## GRIPAP1 GRIP1 associated protein 1 in Bos taurus

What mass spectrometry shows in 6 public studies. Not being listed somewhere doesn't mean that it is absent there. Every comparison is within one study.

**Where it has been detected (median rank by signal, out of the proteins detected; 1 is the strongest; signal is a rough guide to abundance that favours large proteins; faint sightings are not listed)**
- testis; no. 790 of 4400 (1 study)
- arcuate nucleus; no. 830 of 4300 (1 study)
- anterior pituitary; no. 1800 of 3800 (1 study)
- kidney; no. 2500 of 5200 (1 study)

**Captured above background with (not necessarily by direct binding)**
- anti-alpha4s pull-down vs OX8 control antibody pull-down — immunoprecipitates from bovine testis — 22× (n=4)

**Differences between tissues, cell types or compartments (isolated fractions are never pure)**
- endometrium vs oviduct — Bos taurus decellularized extracellular matrix — 1.7× higher (n=10)